# Csgalnact2 Protein Csgalnact2 in Rattus norvegicus

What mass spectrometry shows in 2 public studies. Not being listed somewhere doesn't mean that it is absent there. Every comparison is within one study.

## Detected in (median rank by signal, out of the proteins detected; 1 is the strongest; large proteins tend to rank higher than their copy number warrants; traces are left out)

- bone marrow mesenchymal stromal cells  rank 4700 of 7300 (1 study)

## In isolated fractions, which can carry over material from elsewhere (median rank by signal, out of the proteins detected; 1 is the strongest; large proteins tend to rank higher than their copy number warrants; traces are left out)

- L6 myoblasts, membranes  rank 1000 of 6200 (1 study)

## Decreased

- 1 day of differentiation vs undifferentiated myoblasts [membrane-enriched fraction of rat L6 myoblast cell line differentiated into myotubes]: 1.4x (n=3)
- 3 days of differentiation vs undifferentiated myoblasts [membrane-enriched fraction of rat L6 myoblast cell line differentiated into myotubes]: 1.8x (n=3)
- 7-day myotubes vs undifferentiated myoblasts [membrane-enriched fraction of rat L6 myoblast cell line differentiated into myotubes]: 2.5x (n=3)